## FTN_0427 (Uncharacterized protein), Francisella tularensis [A0Q515]

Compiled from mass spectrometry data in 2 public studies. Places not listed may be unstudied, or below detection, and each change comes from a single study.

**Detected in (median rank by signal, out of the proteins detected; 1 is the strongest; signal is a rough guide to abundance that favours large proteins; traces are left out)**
cultured cells — #9 of 1300 (1 study)

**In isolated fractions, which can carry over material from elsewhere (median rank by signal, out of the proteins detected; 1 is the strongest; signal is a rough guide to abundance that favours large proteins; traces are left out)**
cultured cells, membranes — #6 of 1100 (1 study)

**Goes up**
membrane-enriched fraction of Francisella tularensis subsp. novicida U112 cultures | lpxL null mutant vs wild type, both at 21 °C | 1.9x (n=3)